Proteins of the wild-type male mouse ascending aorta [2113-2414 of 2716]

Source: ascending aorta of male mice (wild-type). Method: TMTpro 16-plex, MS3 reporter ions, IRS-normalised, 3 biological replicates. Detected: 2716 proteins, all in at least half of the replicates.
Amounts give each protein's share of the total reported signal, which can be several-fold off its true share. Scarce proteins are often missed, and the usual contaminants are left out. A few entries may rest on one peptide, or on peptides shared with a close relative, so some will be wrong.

| gene | share (ppm) |
| --- | --- |
| Lin7c | 14 |
| Triobp | 14 |
| Tor3a | 14 |
| Parp3 | 14 |
| F5 | 14 |
| Coq8a | 14 |
| Lyz1 | 14 |
| Snrnp40 | 14 |
| Cep170 | 14 |
| Ckmt2 | 14 |
| Epb41l3 | 14 |
| Kctd12 | 14 |
| Golim4 | 14 |
| Bpnt1 | 14 |
| Xab2 | 14 |
| Ptpn23 | 14 |
| Tnks1bp1 | 14 |
| Atp6v1d | 14 |
| Wdr5 | 14 |
| Ube3a | 14 |
| Hnrnpdl | 14 |
| Aspscr1 | 14 |
| Clasp1 | 14 |
| Wnk4 | 14 |
| Rhoc | 14 |
| Bclaf1 | 14 |
| Ptgs1 | 14 |
| Coq3 | 13 |
| Tgfb2 | 13 |
| Ppp2r5d | 13 |
| Ttr | 13 |
| Rbm17 | 13 |
| Acat2 | 13 |
| Sap18 | 13 |
| Snrpg | 13 |
| Csk | 13 |
| M6pr | 13 |
| Srpx | 13 |
| Ufsp2 | 13 |
| Cnot9 | 13 |
| Clpx | 13 |
| Abcf1 | 13 |
| Tor1b | 13 |
| Trappc11 | 13 |
| Fyco1 | 13 |
| Tsnax | 13 |
| Eef1e1 | 13 |
| Nmi | 13 |
| Mark1 | 13 |
| Faf2 | 13 |
| H2ax | 13 |
| Pfdn6 | 13 |
| Trappc3 | 13 |
| Rbm22 | 13 |
| Gstt3 | 13 |
| Mras | 13 |
| Cherp | 13 |
| Nrm | 13 |
| Ddx21 | 13 |
| Vps52 | 13 |
| Lyz2 | 13 |
| Pkp4 | 13 |
| Arl8b | 13 |
| Blvra | 13 |
| Cilp2 | 13 |
| Cox7a2l | 13 |
| Txnrd2 | 13 |
| Cbx1 | 13 |
| Notch2 | 13 |
| Man2a1 | 13 |
| Samd4a | 13 |
| Acad10 | 13 |
| Ece1 | 13 |
| Mtfr1l | 12 |
| Adcy6 | 12 |
| Taok1 | 12 |
| Snap23 | 12 |
| Derl1 | 12 |
| Bmp1 | 12 |
| Septin14 | 12 |
| Nup214 | 12 |
| Ssbp1 | 12 |
| Fcsk | 12 |
| Dcaf8 | 12 |
| Cpt1b | 12 |
| Hint2 | 12 |
| Slc25a35 | 12 |
| Dtymk | 12 |
| Rasgrp2 | 12 |
| Pmpcb | 12 |
| Stat1 | 12 |
| Spon1 | 12 |
| Pfn2 | 12 |
| Ahsg | 12 |
| Tmem231 | 12 |
| Hccs | 12 |
| Cetn2 | 12 |
| Cdc16 | 12 |
| Babam1 | 12 |
| Rbm8a | 12 |
| Ehd3 | 12 |
| Erlec1 | 12 |
| Exoc6b | 12 |
| Inppl1 | 12 |
| Uba6 | 12 |
| Ndufb9 | 12 |
| Smpd2 | 12 |
| Faf1 | 12 |
| Paip1 | 12 |
| Metap1 | 12 |
| Ermp1 | 12 |
| Tnpo3 | 12 |
| Lancl1 | 12 |
| Yme1l1 | 12 |
| Rilpl1 | 12 |
| Mgst3 | 12 |
| Nup160 | 12 |
| Sf3a2 | 12 |
| Rab31 | 11 |
| Gnaz | 11 |
| Eri3 | 11 |
| Strip1 | 11 |
| C4bpa | 11 |
| Fstl1 | 11 |
| Tm9sf4 | 11 |
| Crygb | 11 |
| Coq7 | 11 |
| Erbin | 11 |
| Eif3g | 11 |
| Chp1 | 11 |
| Thumpd1 | 11 |
| Ctcf | 11 |
| Abhd14b | 11 |
| Tmem201 | 11 |
| Coq10b | 11 |
| Trip11 | 11 |
| Plpp1 | 11 |
| Qsox2 | 11 |
| Rab6b | 11 |
| Impdh2 | 11 |
| Cfi | 11 |
| Denr | 11 |
| Fnbp1 | 11 |
| Dhx29 | 11 |
| Eif4e2 | 11 |
| Clint1 | 11 |
| Jam3 | 11 |
| Snx3 | 11 |
| Inpp1 | 11 |
| Entpd5 | 11 |
| Dmpk | 11 |
| Stk26 | 11 |
| Golga5 | 11 |
| Cd163 | 11 |
| Cdk5rap3 | 11 |
| Ppp3ca | 10 |
| Rdh14 | 10 |
| Cst3 | 10 |
| Prps2 | 10 |
| Ppox | 10 |
| Tars2 | 10 |
| Retn | 10 |
| Hectd1 | 10 |
| Stk3 | 10 |
| Ppp1ca | 10 |
| QNG1 | 10 |
| Sarnp | 10 |
| Ggcx | 10 |
| Cgnl1 | 10 |
| Nit1 | 10 |
| C1qb | 10 |
| G3bp2 | 10 |
| Smarca2 | 10 |
| Map2k6 | 10 |
| Sardh | 10 |
| Gorasp2 | 10 |
| Hsd11b1 | 10 |
| Akap13 | 10 |
| Rab23 | 10 |
| Galnt16 | 10 |
| Btf3l4 | 10 |
| Speg | 10 |
| Vps45 | 10 |
| Kpna6 | 9.9 |
| Akap12 | 9.9 |
| Pcyt1a | 9.9 |
| Fkbp2 | 9.9 |
| Adss1 | 9.8 |
| Cpne2 | 9.8 |
| Cd82 | 9.7 |
| Glul | 9.7 |
| Plxna4 | 9.7 |
| Gnai1 | 9.7 |
| Eif3j1 | 9.7 |
| Lrrfip2 | 9.7 |
| Ccdc90b | 9.7 |
| Aak1 | 9.7 |
| Tomm34 | 9.6 |
| Nup98 | 9.6 |
| Aida | 9.6 |
| Nfs1 | 9.6 |
| Tcof1 | 9.5 |
| Atp11b | 9.5 |
| Ttn | 9.5 |
| Vps13a | 9.5 |
| Sema3f | 9.5 |
| Ppm1g | 9.5 |
| Znf512 | 9.5 |
| Vac14 | 9.5 |
| Swap70 | 9.4 |
| Opa3 | 9.4 |
| Cops8 | 9.4 |
| Ubxn1 | 9.3 |
| Csnk1d | 9.3 |
| Tamm41 | 9.3 |
| F13b | 9.3 |
| Ccar1 | 9.3 |
| Lipe | 9.2 |
| Tmem87a | 9.2 |
| Rab32 | 9.2 |
| Ppil1 | 9.1 |
| Nfib | 9.1 |
| Nbas | 9.1 |
| Timm23 | 9.1 |
| Vps4a | 9.1 |
| Lrch1 | 9.1 |
| Rab33b | 9 |
| Aldh1a1 | 9 |
| Eif3k | 9 |
| Fbxo2 | 9 |
| Znf22 | 9 |
| Inmt | 9 |
| Actr1a | 8.9 |
| Rab11fip5 | 8.9 |
| Wbp2 | 8.9 |
| Ccar2 | 8.9 |
| Sh3bgrl3 | 8.9 |
| Smarcb1 | 8.8 |
| Usp15 | 8.8 |
| Vbp1 | 8.8 |
| Pdk2 | 8.7 |
| Cyrib | 8.7 |
| Ror1 | 8.7 |
| Hebp1 | 8.7 |
| Golga7 | 8.7 |
| Folh1 | 8.7 |
| Ash2l | 8.7 |
| Ndufaf3 | 8.6 |
| Aifm2 | 8.6 |
| Fubp3 | 8.6 |
| Aup1 | 8.6 |
| Vnn1 | 8.6 |
| Bax | 8.6 |
| Ints1 | 8.5 |
| Ces1c | 8.5 |
| Dctn5 | 8.5 |
| Npr2 | 8.4 |
| Prpsap2 | 8.4 |
| Trip10 | 8.4 |
| Ephx2 | 8.4 |
| Znf638 | 8.3 |
| Itm2c | 8.3 |
| Ctnnbl1 | 8.3 |
| Mink1 | 8.3 |
| Ccdc6 | 8.3 |
| Arpc1a | 8.2 |
| Arhgef7 | 8.2 |
| Ntn4 | 8.2 |
| U2surp | 8.2 |
| Cnp | 8.2 |
| Bltp3b | 8.2 |
| Stau1 | 8.2 |
| Acot7 | 8.1 |
| Syne3 | 8.1 |
| Chchd6 | 8.1 |
| Guf1 | 8.1 |
| Spcs3 | 8 |
| Fgf2 | 8 |
| Exosc4 | 8 |
| Trim56 | 8 |
| Nudt16 | 8 |
| Tgfbr1 | 8 |
| Bag6 | 7.9 |
| Agpat4 | 7.9 |
| Igkv8-30 | 7.9 |
| P01631 | 7.9 |
| Mtx2 | 7.9 |
| Myg1 | 7.9 |
| Scyl1 | 7.8 |
| Dtd2 | 7.8 |
| Alg1 | 7.8 |
| Abca8b | 7.8 |
| Hdhd3 | 7.8 |
| Efl1 | 7.7 |
| Stx5 | 7.6 |
| Acsl5 | 7.6 |
| Pnpla8 | 7.6 |
| Vit | 7.6 |
| Tcn2 | 7.6 |
| Pitpnm2 | 7.5 |
| Smchd1 | 7.5 |
| Arfgef2 | 7.5 |